Title: CHLRE_16g695050v5 – Uncharacterized protein, Chlamydomonas reinhardtii

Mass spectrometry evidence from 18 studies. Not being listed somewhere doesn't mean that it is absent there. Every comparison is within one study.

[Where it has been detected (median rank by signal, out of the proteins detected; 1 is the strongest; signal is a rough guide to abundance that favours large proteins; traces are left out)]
cultured cells: #390 of 2300 (15 studies, middle half 270 to 700)

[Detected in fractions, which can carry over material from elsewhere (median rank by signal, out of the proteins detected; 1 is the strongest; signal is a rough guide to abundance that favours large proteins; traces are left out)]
cultured cells, mitochondria: #18 of 600 (1 study)
cultured cells, thylakoids: #200 of 2200 (1 study)
cultured cells, membranes: #190 of 1800 (1 study)
cultured cells, thylakoid membranes: #350 of 1300 (1 study)